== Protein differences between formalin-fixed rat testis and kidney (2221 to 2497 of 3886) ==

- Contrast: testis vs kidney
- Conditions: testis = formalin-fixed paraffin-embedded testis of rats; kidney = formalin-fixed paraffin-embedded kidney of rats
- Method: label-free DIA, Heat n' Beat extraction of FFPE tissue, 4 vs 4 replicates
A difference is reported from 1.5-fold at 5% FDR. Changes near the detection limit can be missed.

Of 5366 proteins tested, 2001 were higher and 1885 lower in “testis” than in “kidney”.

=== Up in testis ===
- Akr1b8 [A0A8I5ZY17]; 2.5-fold, 4/4 agree
- Bbs1 [D4A4U2]; 2.5-fold, 4/4 agree
- Habp4 – Intracellular hyaluronan-binding protein 4 [A1L1K8]; 2.5-fold, 4/4 agree
- Ikbip – Inhibitor of nuclear factor kappa-B kinase-interacting protein [Q5EAJ6]; 2.5-fold, 4/4 agree
- Sirt2 – NAD-dependent protein deacetylase sirtuin-2 [A0A8L2UN46]; 2.5-fold, 4/4 agree
- Rrp9 [A0A8I6GFG9]; 2.5-fold, 4/4 agree
- Srsf3 [A0A0U1RRV7]; 2.4-fold, 4/4 agree
- Prpsap2 – Phosphoribosyl pyrophosphate synthase-associated protein 2 [O08618]; 2.4-fold, 4/4 agree
- Lgals8 – Galectin-8 [Q62665]; 2.4-fold, 4/4 agree
- Q00728 – Histone H2A type 4; 2.4-fold, 4/4 agree
- Eif5 – Eukaryotic translation initiation factor 5 [Q07205]; 2.4-fold, 4/4 agree
- Ip6k1 – Inositol hexakisphosphate kinase 1 [Q9ESM0]; 2.4-fold, 4/4 agree
- Hspa5 – Endoplasmic reticulum chaperone BiP [P06761]; 2.4-fold, 4/4 agree
- Rnps1 – RNA-binding protein with serine-rich domain 1 [Q6AYK1]; 2.4-fold, 4/4 agree
- Cpsf2 – Cleavage and polyadenylation specificity factor subunit 2 [A0A0G2KA08]; 2.4-fold, 4/4 agree
- Wdr70 – WD repeat-containing protein 70 [Q5EB92]; 2.4-fold, 4/4 agree
- Top3b – DNA topoisomerase [D4A9Z2]; 2.4-fold, 4/4 agree
- Lrch1 – Leucine rich repeats and calponin homology domain containing 1 [A0A8I5Y080]; 2.4-fold, 4/4 agree
- Qtrt2 – Queuine tRNA-ribosyltransferase accessory subunit 2 [A0A1W2Q6P4]; 2.4-fold, 4/4 agree
- Kpna4 – Karyopherin subunit alpha 4 [F7FQB8]; 2.4-fold, 4/4 agree
- Smarcd1 – SWI/SNF related, matrix associated, actin dependent regulator of chromatin, subfamily d, member 1 [A0A8I6AJE1]; 2.4-fold, 4/4 agree
- Ado – 2-aminoethanethiol dioxygenase [A0A8I5ZWY4]; 2.4-fold, 4/4 agree
- Alyref – Aly/REF export factor [M0RBB1]; 2.4-fold, 4/4 agree
- Hspa14 – Heat shock 70 kDa protein 14 [Q6AYB4]; 2.4-fold, 4/4 agree
- Coil – Coilin [A0A8I5ZUZ7]; 2.4-fold, 4/4 agree
- Hnrnph1 – Heterogeneous nuclear ribonucleoprotein H2 [A0A8I6G5X8]; 2.4-fold, 4/4 agree
- Os9 – Protein OS-9 [Q5RKH6]; 2.4-fold, 4/4 agree
- Vrk1 – non-specific serine/threonine protein kinase [A0A8I5XW39]; 2.4-fold, 4/4 agree
- Otud4 – ubiquitinyl hydrolase 1 [F1M7Q7]; 2.4-fold, 4/4 agree
- Hmgn5 – High mobility group nucleosome-binding domain-containing protein 5 [B4F777]; 2.4-fold, 4/4 agree
- Polb – DNA polymerase beta [P06766]; 2.4-fold, 4/4 agree
- Col3a1 – Collagen alpha-1(III) chain [P13941]; 2.4-fold, 4/4 agree
- Mindy3 – Ubiquitin carboxyl-terminal hydrolase MINDY [D3Z916]; 2.4-fold, 4/4 agree
- Armc8 – Armadillo repeat-containing protein 8 [F1M943]; 2.4-fold, 4/4 agree
- Dnmt1 – DNA (cytosine-5)-methyltransferase 1 [Q9Z330]; 2.4-fold, 4/4 agree
- Smc1b – Structural maintenance of chromosomes protein [A0A8I5ZV39]; 2.4-fold, 4/4 agree
- Ppp1r14a – Protein phosphatase 1 regulatory subunit 14A [Q99MC0]; 2.4-fold, 4/4 agree
- Bcas2 – Pre-mRNA-splicing factor SPF27 [B5DFM8]; 2.4-fold, 4/4 agree
- Osbpl9 – Oxysterol-binding protein [A0A8I5ZT38]; 2.4-fold, 4/4 agree
- Rab2b [Q3B7V5]; 2.4-fold, 4/4 agree
- Fkbp1a – Peptidyl-prolyl cis-trans isomerase FKBP1A [Q62658]; 2.4-fold, 4/4 agree
- Hnrnpm – Heterogeneous nuclear ribonucleoprotein M [Q62826]; 2.4-fold, 4/4 agree
- Fbln5 – Fibulin-5 [Q9WVH8]; 2.4-fold, 4/4 agree
- Dpy30 – Protein dpy-30 homolog [Q8K3E7]; 2.4-fold, 4/4 agree
- Naa11 – N-alpha-acetyltransferase 11 [Q4V8K3]; 2.4-fold, 4/4 agree
- Lsm8 [B2RZB6]; 2.4-fold, 4/4 agree
- Usp8 – Ubiquitin carboxyl-terminal hydrolase 8 [D3ZN39]; 2.4-fold, 4/4 agree
- Rbm14 – RNA-binding protein 14 [M0R9Q1]; 2.4-fold, 4/4 agree
- Dus3l – tRNA-dihydrouridine(47) synthase [NAD(P)(+)]-like [Q3KRC5]; 2.4-fold, 4/4 agree
- Mtmr6 – Phosphatidylinositol-3,5-bisphosphate 3-phosphatase MTMR6 [A0A0G2JXT6]; 2.4-fold, 4/4 agree
- Ero1a – ERO1-like protein alpha [Q8R4A1]; 2.4-fold, 4/4 agree
- Fen1 – Flap endonuclease 1 [Q5XIP6]; 2.4-fold, 4/4 agree
- Fbxo7 – F-box only protein 7 [Q68FS3]; 2.3-fold, 4/4 agree
- Kifbp – KIF-binding protein [G3V614]; 2.3-fold, 4/4 agree
- Rcn1 – Reticulocalbin-1 [D3ZUB0]; 2.3-fold, 4/4 agree
- Mnat1 – CDK-activating kinase assembly factor MAT1 [A0A8I5ZYY1]; 2.3-fold, 4/4 agree
- Sap18 – Histone deacetylase complex subunit SAP18 [G3V7F6]; 2.3-fold, 4/4 agree
- Pex14 – Peroxisomal membrane protein PEX14 [Q642G4]; 2.3-fold, 4/4 agree
- Zbed5 – Zinc finger BED-type containing 5 [D3ZTR5]; 2.3-fold, 4/4 agree
- Hspa1l – Heat shock 70 kDa protein 1-like [P55063]; 2.3-fold, 4/4 agree
- Carmil1 – Capping protein regulator and myosin 1 linker 1 [A0A0G2JXG7]; 2.3-fold, 4/4 agree
- Prpf19 – Pre-mRNA-processing factor 19 [Q9JMJ4]; 2.3-fold, 4/4 agree
- Slc11a2 – Solute carrier family 11 member 2 [A0A140TAD8]; 2.3-fold, 4/4 agree
- Xpo1 – Exportin-1 [A0A8I6AT26]; 2.3-fold, 4/4 agree
- Ppp6c – Serine/threonine-protein phosphatase 6 catalytic subunit [Q64620]; 2.3-fold, 4/4 agree
- Cenpv – Centromere protein V [D4A9A3]; 2.3-fold, 4/4 agree
- Tubb1 – Tubulin beta chain [M0R8B6]; 2.3-fold, 4/4 agree
- Bcl7b – BAF chromatin remodeling complex subunit BCL7B [A0A8I6ARW9]; 2.3-fold, 4/4 agree
- Reps2 – RALBP1 associated Eps domain containing 2 [A0A0G2K285]; 2.3-fold, 4/4 agree
- Fus – Fus RNA binding protein [Q5PQK2]; 2.3-fold, 4/4 agree
- Cdkn2aip – CDKN2A interacting protein [A0A8I6AJX9]; 2.3-fold, 4/4 agree
- Hnrnpl – Heterogeneous nuclear ribonucleoprotein L [F1LQ48]; 2.3-fold, 4/4 agree
- Rangap1 – Ran GTPase-activating protein 1 [A0A0G2K5R3]; 2.3-fold, 4/4 agree
- Ppih [A0A8I5ZMT9]; 2.3-fold, 4/4 agree
- Stx12 – Syntaxin-12 [G3V7P1]; 2.3-fold, 4/4 agree
- Dtd1 – D-aminoacyl-tRNA deacylase [B0K014]; 2.3-fold, 4/4 agree
- Skp1 [A0A0G2K4X8]; 2.3-fold, 4/4 agree
- Ppp4r4 – Protein phosphatase 4, regulatory subunit 4 [A0A0G2JV26]; 2.3-fold, 4/4 agree
- Usp11 – Ubiquitin carboxyl-terminal hydrolase 11 [Q5D006]; 2.3-fold, 4/4 agree
- Gtf2a2 – Transcription initiation factor IIA subunit 2 [O08950]; 2.3-fold, 4/4 agree
- Scyl1 – N-terminal kinase-like protein [Q5M9F8]; 2.3-fold, 4/4 agree
- Aspscr1 – ASPSCR1 tether for SLC2A4, UBX domain containing [A0A8I5ZMJ8]; 2.3-fold, 4/4 agree
- Q6AY72 – UPF0449 protein C19orf25 homolog; 2.3-fold, 4/4 agree
- Prkra – Interferon-inducible double-stranded RNA-dependent protein kinase activator A [G3V7J2]; 2.3-fold, 4/4 agree
- Ptpn1 – Tyrosine-protein phosphatase non-receptor type 1 [P20417]; 2.3-fold, 4/4 agree
- Actg2 – Actin, gamma-enteric smooth muscle [P63269]; 2.3-fold, 4/4 agree
- Gnl3 – Guanine nucleotide-binding protein-like 3 [Q811S9]; 2.3-fold, 4/4 agree
- Camk2a – Calcium/calmodulin-dependent protein kinase II alpha [F1LZG4]; 2.3-fold, 4/4 agree
- Tubb5 – Tubulin beta-5 chain [P69897]; 2.3-fold, 4/4 agree
- Sf3b1 – Splicing factor 3B subunit 1 [G3V7T6]; 2.3-fold, 4/4 agree
- Cpsf4 – Cleavage and polyadenylation specificity factor subunit 4 [Q5FVR7]; 2.3-fold, 4/4 agree
- Psmf1 – Proteasome inhibitor PI31 subunit [Q5XIU5]; 2.3-fold, 4/4 agree
- Srsf11 – Serine and arginine rich splicing factor 11 [A0A0G2QC38]; 2.3-fold, 4/4 agree
- Sgcd – Sarcoglycan, delta [F1LYS7]; 2.3-fold, 4/4 agree
- Cog1 – Conserved oligomeric Golgi complex subunit 1 [A0A8I6AFV4]; 2.3-fold, 4/4 agree
- Ripor2 – Rho family-interacting cell polarization regulator 2 [Q7TP54]; 2.3-fold, 4/4 agree
- Hsbp1 – Heat shock factor-binding protein 1 [Q8K3X8]; 2.3-fold, 4/4 agree
- Cog4 – Conserved oligomeric Golgi complex subunit 4 [D3ZZM3]; 2.3-fold, 4/4 agree
- Zc3hc1 – Zc3hc1 protein [B2RYM6]; 2.3-fold, 4/4 agree
- Plcg2 – 1-phosphatidylinositol 4,5-bisphosphate phosphodiesterase gamma-2 [P24135]; 2.3-fold, 4/4 agree
- Sltm – SAFB-like transcription modulator [A0A0G2K904]; 2.3-fold, 4/4 agree
- Cwf19l1 – CWF19-like protein 1 [D3Z863]; 2.3-fold, 4/4 agree
- Rab12 – Ras-related protein Rab-12 [P35284]; 2.3-fold, 4/4 agree
- Ipo9 – Importin 9 [D4A857]; 2.3-fold, 4/4 agree
- Sort1 – Sortilin [O54861]; 2.3-fold, 4/4 agree
- Tsnax – Translin-associated protein X [Q9JHB5]; 2.3-fold, 4/4 agree
- Puf60 – Poly(U)-binding-splicing factor PUF60 [A0A8I5ZME8]; 2.3-fold, 4/4 agree
- Gnpat – Dihydroxyacetone phosphate acyltransferase [Q9ES71]; 2.3-fold, 4/4 agree
- Tbl2 – Transducin beta-like protein 2 [M0RCS2]; 2.3-fold, 4/4 agree
- Inppl1 – Phosphatidylinositol 3,4,5-trisphosphate 5-phosphatase 2 [Q9WVR3]; 2.3-fold, 4/4 agree
- Pcbp2 – Poly(rC) binding protein 2 [Q6AYU2]; 2.3-fold, 4/4 agree
- Dhx30 – ATP-dependent RNA helicase DHX30 [Q5BJS0]; 2.3-fold, 4/4 agree
- Trim33 – Tripartite motif-containing 33 [D3ZUK4]; 2.2-fold, 4/4 agree
- Ubxn4 – UBX domain-containing protein 4 [Q5HZY0]; 2.2-fold, 4/4 agree
- Ttc1 – Tetratricopeptide repeat protein 1 [Q66H09]; 2.2-fold, 4/4 agree
- Pdcd2 – Programmed cell death protein 2 [P47816]; 2.2-fold, 4/4 agree
- Ddx50 – RNA helicase [A0A8I6AUH3]; 2.2-fold, 4/4 agree
- Ccar2 – Cell cycle and apoptosis regulator 2 [F1LM55]; 2.2-fold, 4/4 agree
- Eny2 – Transcription and mRNA export factor ENY2 [A0A8I5ZLL7]; 2.2-fold, 4/4 agree
- Eftud2 [A0A8I6AI35]; 2.2-fold, 4/4 agree
- Arhgef2 – Rho guanine nucleotide exchange factor 2 [Q5FVC2]; 2.2-fold, 4/4 agree
- Snrnp200 – U5 small nuclear ribonucleoprotein 200 kDa helicase [F1LNJ2]; 2.2-fold, 4/4 agree
- Wbp11 – WW domain-binding protein 11 [Q5PQQ2]; 2.2-fold, 4/4 agree
- Son – Protein SON [F1MAQ7]; 2.2-fold, 4/4 agree
- Bub3 – BUB3 mitotic checkpoint protein [A0A8I5ZYB5]; 2.2-fold, 4/4 agree
- Mapk9 – Mitogen-activated protein kinase 9 [P49186]; 2.2-fold, 4/4 agree
- Mgst1 – Microsomal glutathione S-transferase 1 [P08011]; 2.2-fold, 4/4 agree
- Relch – RAB11-binding protein RELCH [D3ZJ01]; 2.2-fold, 4/4 agree
- Clcc1 – Chloride channel CLIC-like protein 1 [A0A140TAF5]; 2.2-fold, 4/4 agree
- Tcerg1 – Transcription elongation regulator 1 [D3ZTL0]; 2.2-fold, 4/4 agree
- Mycbp – Myc binding protein [A0A8I5ZT87]; 2.2-fold, 4/4 agree
- Naa20 – N-alpha-acetyltransferase 20 [A0A8I6AUK2]; 2.2-fold, 4/4 agree
- Gnpnat1 [B1H249]; 2.2-fold, 4/4 agree
- Dnaja2 – DnaJ homolog subfamily A member 2 [Q5M9H7]; 2.2-fold, 4/4 agree
- Dnajb11 – DnaJ homolog subfamily B member 11 [Q6TUG0]; 2.2-fold, 4/4 agree
- Atl1 – Atlastin-1 [A0A8I6GAH6]; 2.2-fold, 4/4 agree
- Prmt1 – Protein arginine N-methyltransferase 1 [Q63009]; 2.2-fold, 4/4 agree
- Smyd5 – Protein-lysine N-trimethyltransferase SMYD5 [A0A8I5ZK80]; 2.2-fold, 4/4 agree

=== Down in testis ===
- Add1 – Alpha-adducin [Q63028]; 2.9-fold, 4/4 agree
- Actn1 – Actinin, alpha 1 [Q6T487]; 2.9-fold, 4/4 agree
- Ccdc93 – Coiled-coil domain-containing protein 93 [Q5BJT7]; 2.9-fold, 4/4 agree
- Dars2 – Aspartate--tRNA ligase, mitochondrial [Q3KRD0]; 2.9-fold, 4/4 agree
- Nqo1 – NAD(P)H dehydrogenase [quinone] 1 [P05982]; 2.9-fold, 4/4 agree
- Serpinh1 [Q5RJR9]; 2.9-fold, 4/4 agree
- Shmt1 – Serine hydroxymethyltransferase [Q6TXG7]; 2.9-fold, 4/4 agree
- Psme1 – Proteasome activator complex subunit 1 [Q6P9V7]; 2.9-fold, 4/4 agree
- Rab7a – Ras-related protein Rab-7a [P09527]; 2.9-fold, 4/4 agree
- Mecr – Enoyl-[acyl-carrier-protein] reductase, mitochondrial [Q9Z311]; 2.9-fold, 4/4 agree
- Fam120a – Family with sequence similarity 120 member A [D4AB03]; 2.9-fold, 4/4 agree
- Arpc2 – Actin-related protein 2/3 complex subunit 2 [P85970]; 2.8-fold, 4/4 agree
- Lhpp – Phospholysine phosphohistidine inorganic pyrophosphate phosphatase [Q5I0D5]; 2.8-fold, 4/4 agree
- Isca2 – Iron-sulfur cluster assembly 2 [D4A4L5]; 2.8-fold, 4/4 agree
- Lima1 – LIM domain and actin-binding protein 1 [F1LR10]; 2.8-fold, 4/4 agree
- Fnbp1 – Formin-binding protein 1 [Q8R511]; 2.8-fold, 4/4 agree
- Ndufs5 – NADH dehydrogenase [ubiquinone] iron-sulfur protein 5 [B5DEL8]; 2.8-fold, 4/4 agree
- Ppp1r1b – Protein phosphatase 1 regulatory subunit 1B [Q6J4I0]; 2.8-fold, 2/2 agree
- Dnaja3 – DnaJ homolog subfamily A member 3, mitochondrial [A0A0G2K5E4]; 2.8-fold, 4/4 agree
- Hspb1 – Heat shock protein beta-1 [G3V913]; 2.8-fold, 4/4 agree
- Idnk – Probable gluconokinase [Q32PY9]; 2.8-fold, 4/4 agree
- Agl – Glycogen debranching enzyme [D4AEH9]; 2.8-fold, 4/4 agree
- Stx7 – Syntaxin-7 [O70257]; 2.8-fold, 4/4 agree
- Ptprd – protein-tyrosine-phosphatase [A0A8I6A6R5]; 2.8-fold, 4/4 agree
- Ak2 – Adenylate kinase 2, mitochondrial [A0A0G2JSG6]; 2.8-fold, 4/4 agree
- Rfk [Q6AYA7]; 2.8-fold, 4/4 agree
- Emilin1 – Elastin microfibril interfacer 1 [D3Z9E1]; 2.8-fold, 4/4 agree
- Tomm20 – Mitochondrial import receptor subunit TOM20 homolog [Q62760]; 2.8-fold, 4/4 agree
- Coa4 [B0K013]; 2.8-fold, 4/4 agree
- Dag1 – Dystroglycan 1 [F1M8K0]; 2.8-fold, 4/4 agree
- Snx17 – Sorting nexin-17 [Q6AYS6]; 2.8-fold, 4/4 agree
- Arpc4 – Actin-related protein 2/3 complex subunit 4 [A0A8I6ALX8]; 2.8-fold, 4/4 agree
- Lrba – Lipopolysaccharide-responsive and beige-like anchor protein [A0A0G2JYR4]; 2.8-fold, 4/4 agree
- Gbp2 – Guanylate-binding protein 2 [Q63663]; 2.8-fold, 4/4 agree
- Gsto1 – Glutathione S-transferase omega-1 [Q9Z339]; 2.8-fold, 4/4 agree
- Pars2 – Probable proline--tRNA ligase, mitochondrial [Q5M7W7]; 2.8-fold, 4/4 agree
- Dhfr – Dihydrofolate reductase [Q920D2]; 2.8-fold, 4/4 agree
- Serping1 – Plasma protease C1 inhibitor [Q6P734]; 2.8-fold, 4/4 agree
- Septin11 – Septin-11 [B3GNI6]; 2.8-fold, 4/4 agree
- Apoc2 – Apolipoprotein C-II [G3V8D4]; 2.8-fold, 3/3 agree
- Bdh1 – D-beta-hydroxybutyrate dehydrogenase, mitochondrial [P29147]; 2.8-fold, 4/4 agree
- Cyp2c23 – Cytochrome P450 2C23 [P24470]; 2.8-fold, 3/3 agree
- Coro1c [A0A8I6ANC4]; 2.8-fold, 4/4 agree
- Emc2 – ER membrane protein complex subunit 2 [B0BNG0]; 2.8-fold, 4/4 agree
- Tax1bp3 – Tax1-binding protein 3 [A0A8I6AHG0]; 2.8-fold, 4/4 agree
- Hmgb3 – High mobility group box 3 like 1 [A0A0G2JVF5]; 2.8-fold, 4/4 agree
- Cox5b – Cytochrome c oxidase subunit 5B, mitochondrial [P12075]; 2.8-fold, 4/4 agree
- Commd9 – COMM domain containing 9 [Q3MIE7]; 2.8-fold, 4/4 agree
- Add3 – Gamma-adducin [Q62847]; 2.8-fold, 4/4 agree
- Gnai3 – Guanine nucleotide-binding protein G(i) subunit alpha-3 [P08753]; 2.7-fold, 4/4 agree
- Aldh1a3 – Retinaldehyde dehydrogenase 3 [Q8K4D8]; 2.7-fold, 4/4 agree
- Xrcc5 – X-ray repair cross-complementing protein 5 [G3V817]; 2.7-fold, 3/3 agree
- Mthfs – 5-formyltetrahydrofolate cyclo-ligase [A0A8I6AG23]; 2.7-fold, 4/4 agree
- Rsu1 – Ras suppressor protein 1 [D4A8F2]; 2.7-fold, 4/4 agree
- Isoc2a – Isochorismatase domain containing 2A [A0A8I6GL72]; 2.7-fold, 4/4 agree
- Plcl1 – Inactive phospholipase C-like protein 1 [Q62688]; 2.7-fold, 4/4 agree
- Nfs1 – Cysteine desulfurase [Q3MHT2]; 2.7-fold, 4/4 agree
- Stat2 [F7EYG9]; 2.7-fold, 3/3 agree
- Limch1 – LIM and calponin homology domains 1 [A0A8I6AJT8]; 2.7-fold, 4/4 agree
- Stxbp2 – Syntaxin binding protein 2 [G3V637]; 2.7-fold, 4/4 agree
- Eif4b [F7FBH3]; 2.7-fold, 4/4 agree
- Cpne3 – Copine 3 [D3ZLA3]; 2.7-fold, 4/4 agree
- Cyc1 – Cytochrome c-1 [D3ZFQ8]; 2.7-fold, 4/4 agree
- Arhgap18 – Rho GTPase-activating protein 18 [F1LXP8]; 2.7-fold, 4/4 agree
- Azgp1 – Zinc-alpha-2-glycoprotein [Q63678]; 2.7-fold, 4/4 agree
- Sco1 [G3V985]; 2.7-fold, 4/4 agree
- Isoc2 – Isochorismatase domain-containing protein 2 [Q5U3Z3]; 2.7-fold, 4/4 agree
- Uqcrq – Cytochrome b-c1 complex subunit 8 [Q7TQ16]; 2.7-fold, 4/4 agree
- Ankfy1 – Ankyrin repeat and FYVE domain containing 1 [A0A8I5Y6Q8]; 2.7-fold, 4/4 agree
- Abi1 – Abl interactor 1 [Q9QZM5]; 2.7-fold, 4/4 agree
- Mt-co2 – Cytochrome c oxidase subunit 2 [P00406]; 2.7-fold, 4/4 agree
- Nceh1 – Neutral cholesterol ester hydrolase 1 [B2GV54]; 2.7-fold, 4/4 agree
- Fermt2 – FERM domain containing kindlin 2 [A0A8I6G699]; 2.7-fold, 4/4 agree
- ENSRNOG00000069655 [A0A8I6AD02]; 2.7-fold, 4/4 agree
- Nmi – N-myc (and STAT) interactor [A0A8I6A371]; 2.7-fold, 4/4 agree
- Poldip2 – Polymerase delta-interacting protein 2 [E9PT51]; 2.7-fold, 4/4 agree
- Hp – Haptoglobin [P06866]; 2.7-fold, 4/4 agree
- Trmu – Mitochondrial tRNA-specific 2-thiouridylase 1 [D3ZLU4]; 2.7-fold, 4/4 agree
- Cpt1a – Carnitine O-palmitoyltransferase 1, liver isoform [P32198]; 2.7-fold, 4/4 agree
- Uqcrfs1 – Cytochrome b-c1 complex subunit Rieske, mitochondrial [P20788]; 2.7-fold, 4/4 agree
- Vwa5a – von Willebrand factor A domain containing 5A [A0A0H2UH90]; 2.7-fold, 4/4 agree
- Atp6v1c1 – V-type proton ATPase subunit C 1 [Q5FVI6]; 2.7-fold, 4/4 agree
- Actr2 – Actin-related protein 2 [Q5M7U6]; 2.7-fold, 4/4 agree
- Lamc3 – Laminin subunit gamma 3 [A0A0G2K023]; 2.7-fold, 4/4 agree
- Map2k3 – mitogen-activated protein kinase kinase [F7EXM7]; 2.7-fold, 3/3 agree
- Vps26b – VPS26 retromer complex component B [B1WBS4]; 2.6-fold, 4/4 agree
- Pml – PML nuclear body scaffold [A0A8I6GKM3]; 2.6-fold, 4/4 agree
- Txnrd2 – Thioredoxin reductase 2, mitochondrial [Q9Z0J5]; 2.6-fold, 4/4 agree
- Ahcyl2 – Adenosylhomocysteinase-like 2 [D3ZWL6]; 2.6-fold, 4/4 agree
- Ptprf – Receptor-type tyrosine-protein phosphatase F [A0A0G2JT62]; 2.6-fold, 4/4 agree
- Gstm6l [A0A0G2K6L4]; 2.6-fold, 4/4 agree
- Acaa2 – Acetyl-CoA acyltransferase 2 [G3V9U2]; 2.6-fold, 4/4 agree
- Ttc38 – Tetratricopeptide repeat protein 38 [D4ACL2]; 2.6-fold, 4/4 agree
- Mbnl2 – Muscleblind-like protein 2 [F2Z3T4]; 2.6-fold, 4/4 agree
- Prkg1 – cGMP-dependent protein kinase [A0A8I6A9E8]; 2.6-fold, 4/4 agree
- Slc9a1 – Sodium/hydrogen exchanger 1 [P26431]; 2.6-fold, 4/4 agree
- Actn3 – Actinin alpha 3 [Q8R4I6]; 2.6-fold, 4/4 agree
- Itpr1 – Inositol 1,4,5-trisphosphate receptor [A0A0A0MY31]; 2.6-fold, 4/4 agree
- Lgalsl – Galectin [B4F7A3]; 2.6-fold, 4/4 agree
- Cox4i1 – Cytochrome c oxidase subunit 4 isoform 1, mitochondrial [P10888]; 2.6-fold, 4/4 agree
- Myo1e – Unconventional myosin-Ie [Q63356]; 2.6-fold, 2/2 agree
- Lrch4 – Leucine-rich repeat and calponin homology domain-containing protein 4 [A0A8I6GJI5]; 2.6-fold, 4/4 agree
- Nans – N-acetylneuraminate-9-phosphate synthase [A0A8I6GKW3]; 2.6-fold, 4/4 agree
- Uqcr10 – Complex III subunit 9 [B2RYX1]; 2.6-fold, 4/4 agree
- Serpinb1a – Leukocyte elastase inhibitor A [Q4G075]; 2.6-fold, 4/4 agree
- Nckap1 – Nck-associated protein 1 [P55161]; 2.6-fold, 4/4 agree
- Scrn3 – Secernin 3 [A0A0G2K189]; 2.6-fold, 4/4 agree
- Snx2 – Sorting nexin-2 [B2RYP4]; 2.6-fold, 4/4 agree
- Timm22 – Mitochondrial import inner membrane translocase subunit Tim22 [Q9JKW1]; 2.6-fold, 4/4 agree
- Ndel1 – Nuclear distribution protein nudE-like 1 [A0A8L2QW10]; 2.6-fold, 4/4 agree
- S100a10 – Protein S100-A10 [P05943]; 2.6-fold, 4/4 agree
- Adipoq [A0A0G2K845]; 2.6-fold, 3/3 agree
- Sestd1 – SEC14 domain and spectrin repeat-containing protein 1 [A0A8I6AT73]; 2.6-fold, 4/4 agree
- Qprt – Nicotinate-nucleotide pyrophosphorylase [carboxylating] [Q5I0M2]; 2.6-fold, 3/3 agree
- Nudt19 – Acyl-coenzyme A diphosphatase NUDT19 [Q6AYD9]; 2.6-fold, 4/4 agree
- Man2b1 – Alpha-mannosidase [F7FG85]; 2.5-fold, 4/4 agree
- Tpi1 – Triosephosphate isomerase [A0A8L2QAQ2]; 2.5-fold, 4/4 agree
- Wdr81 – WD repeat-containing protein 81 [D4A929]; 2.5-fold, 4/4 agree
- Enpp5 – Ectonucleotide pyrophosphatase/phosphodiesterase family member 5 [P84039]; 2.5-fold, 4/4 agree
- Arpc5l – Actin-related protein 2/3 complex subunit 5-like protein [A1L108]; 2.5-fold, 4/4 agree
- Clec2d11 – C-type lectin domain family 2 member D11 [Q0H8B9]; 2.5-fold, 4/4 agree
- Cavin2 – Caveolae-associated protein 2 [Q66H98]; 2.5-fold, 4/4 agree
- Mrpl46 – Large ribosomal subunit protein mL46 [Q5RK00]; 2.5-fold, 4/4 agree
- Ccdc22 – Coiled-coil domain-containing protein 22 [P86182]; 2.5-fold, 4/4 agree
- Actr3 – Actin-related protein 3 [Q4V7C7]; 2.5-fold, 4/4 agree
- App – Amyloid-beta precursor protein [P08592]; 2.5-fold, 4/4 agree
- Agpat1 – 1-acyl-sn-glycerol-3-phosphate acyltransferase [F7EQT9]; 2.5-fold, 4/4 agree
- Stard10 – StAR-related lipid transfer domain containing 10 [Q5BJN1]; 2.5-fold, 4/4 agree
- Iqgap2 – IQ motif containing GTPase activating protein 2 [A0A8I6AM38]; 2.5-fold, 4/4 agree
- Lmtk2 – non-specific serine/threonine protein kinase [A0A8I5ZW62]; 2.5-fold, 4/4 agree
- Gna11 – Guanine nucleotide-binding protein subunit alpha-11 [Q9JID2]; 2.5-fold, 4/4 agree
- Rbmx – RNA-binding motif protein, X chromosome [Q4V898]; 2.5-fold, 4/4 agree
- Ppfibp1 – PPFIA binding protein 1 [A0A8I6AGP2]; 2.5-fold, 2/2 agree
- Rap1a – small monomeric GTPase [A0A8I6AHX7]; 2.5-fold, 4/4 agree
- Stat3 – Signal transducer and activator of transcription 3 [P52631]; 2.5-fold, 4/4 agree
- Npl – N-acetylneuraminate lyase [A0A8I5ZK42]; 2.5-fold, 4/4 agree
- Mrps15 – Small ribosomal subunit protein uS15m [Q5XI37]; 2.5-fold, 4/4 agree
- Myd88 – Myeloid differentiation primary response protein MyD88 [Q6Y1S1]; 2.5-fold, 4/4 agree
- Ddi2 – DNA damage inducible 1 homolog 2 [A0A8I5Y0Y2]; 2.5-fold, 4/4 agree